## Mat2b – Methionine adenosyltransferase 2 subunit beta in Rattus norvegicus [Q5U2R0]

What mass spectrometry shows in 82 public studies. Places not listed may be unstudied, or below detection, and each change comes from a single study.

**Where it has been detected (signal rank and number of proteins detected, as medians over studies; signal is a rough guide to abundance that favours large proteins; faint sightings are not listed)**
Sertoli cells — rank 660 of 4400 (1 study)
PC12 cells — rank 760 of 3600 (3 studies, 570 to 1600)
heart primordium — rank 1100 of 7200 (1 study)
prostate — rank 790 of 3900 (1 study)
primitive heart tube — rank 1100 of 7100 (1 study)
NR8383 macrophages — rank 510 of 1300 (1 study)
NR8383 cells — rank 890 of 3700 (2 studies, 520 to 1300)
trigeminal ganglion — rank 1100 of 4800 (1 study)
ovary — rank 940 of 2400 (1 study)
visual cortex — rank 840 of 1900 (1 study)
thymus — rank 1200 of 3800 (1 study)
cerebellum molecular layer — rank 1500 of 5100 (1 study)
lateral septum — rank 1300 of 3800 (1 study)
spinal cord — rank 1500 of 5500 (4 studies, 1200 to 1900)
kidney — rank 1300 of 4000 (6 studies, 910 to 1800)
cerebral cortex — rank 1300 of 3900 (1 study)
frontal cortex — rank 1600 of 5800 (2 studies, 1000 to 2300)
spermatids — rank 1400 of 4200 (1 study)
lung — rank 1600 of 5100 (3 studies, 1300 to 1700)
medial amygdala — rank 1600 of 4500 (1 study)
cultured neuronal cells — rank 1900 of 6300 (1 study)
spermatocytes — rank 1600 of 4300 (1 study)
medial prefrontal cortex — rank 1600 of 4500 (1 study)
kidney tubules — rank 1900 of 5900 (1 study)
bone marrow mesenchymal stromal cells — rank 2100 of 7300 (1 study)
hippocampus — rank 1700 of 4800 (7 studies, 1300 to 3100)
spleen — rank 1300 of 2600 (1 study)
neocortex — rank 1500 of 3300 (1 study)
brain — rank 1500 of 3300 (8 studies, middle half 1300 to 2000)
INS-1 cells — rank 1900 of 5000 (1 study)
submandibular gland — rank 1800 of 4700 (1 study)
INS-1E cells — rank 2800 of 10000 (1 study)
colon — rank 1200 of 1800 (1 study)
cerebellar white matter — rank 2000 of 4900 (1 study)
R28 cells — rank 1800 of 4200 (1 study)
cortical neurons — rank 2000 of 4700 (1 study)
cochlea — rank 1300 of 2000 (1 study)
cardiac fibroblasts — rank 1600 of 2800 (1 study)
cardiomyocytes — rank 1800 of 3500 (4 studies, 890 to 2100)
liver — rank 1800 of 3500 (10 studies, middle half 1500 to 1900)
oligodendrocyte precursor cells — rank 1800 of 3400 (1 study)
heart ventricle — rank 1500 of 2100 (1 study)
left ventricle — rank 2300 of 5400 (1 study)
heart — rank 2100 of 4500 (6 studies, 960 to 2600)
right ventricle — rank 2300 of 5300 (1 study)
heart left ventricle — rank 1900 of 3400 (3 studies, 1900 to 2100)
testis — rank 1800 of 2900 (3 studies, 1300 to 2000)
left atrium — rank 2500 of 5600 (1 study)
INS-1 832/13 cells — rank 1900 of 3200 (1 study)
nucleus accumbens — rank 2700 of 5900 (2 studies, 2400 to 2900)
astrocytes — rank 2100 of 3700 (1 study)
atrial cardiomyocytes — rank 2300 of 4400 (1 study)
glomerulus — rank 2800 of 6200 (1 study)
skeletal muscle — rank 2100 of 3400 (1 study)
right atrium — rank 2800 of 5700 (1 study)
neurointermediate lobe of pituitary — rank 3500 of 7400 (2 studies, 3300 to 3700)

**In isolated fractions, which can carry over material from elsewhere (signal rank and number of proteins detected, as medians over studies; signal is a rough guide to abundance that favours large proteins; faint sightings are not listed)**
INS-1E cells, cytoplasm — rank 1400 of 6800 (1 study)
frontal cortex, synaptosomes — rank 1500 of 6700 (1 study)

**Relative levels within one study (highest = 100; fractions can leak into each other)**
kidney 100, lung 67, testis 58, skeletal muscle 46
fractions of INS-1E cells: cytoplasm 100, whole 36, nucleus 5, membranes 2

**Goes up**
membrane-enriched fraction of rat L6 myoblast cell line differentiated into myotubes; 3 days of differentiation vs undifferentiated myoblasts: 1.4-fold (n=3)
membrane-enriched fraction of rat L6 myoblast cell line differentiated into myotubes; 7-day myotubes vs undifferentiated myoblasts: 1.8-fold (n=3)
rat RCS chondrosarcoma cells; Torin1 vs untreated, Fam134a/b/c triple knockout: 1.6-fold (n=4)
rat RCS chondrosarcoma cells; Torin1 vs untreated, Tex264 knockout: 1.5-fold (n=4)

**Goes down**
colonic epithelial cells isolated from male Wistar Munich rats; bile acid diet (1% w/w, 10 days) vs control diet: 1.4-fold (n=5)

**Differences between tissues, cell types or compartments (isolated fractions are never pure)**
Rattus norvegicus INS-1E cells; cytoplasm vs total lysate: 2.2-fold higher (n=3)
Rattus norvegicus INS-1E cells; membrane fraction vs total lysate: 22-fold lower (n=3)
Rattus norvegicus INS-1E cells; nucleus vs total lysate: 7.2-fold lower (n=3)
Rattus norvegicus; kidney vs lung: 2-fold higher (n=8, technical repeats)
Rattus norvegicus; liver vs brain: 2.7-fold lower (n=8, technical repeats)
Rattus norvegicus; lung vs kidney: 1.6-fold lower (n=4)
Rattus norvegicus; leg muscle vs kidney: 2-fold lower (n=4)
Rattus norvegicus; testis vs liver, both fresh frozen: 1.6-fold higher (n=4)
Rattus norvegicus; testis vs kidney: 1.7-fold lower (n=4)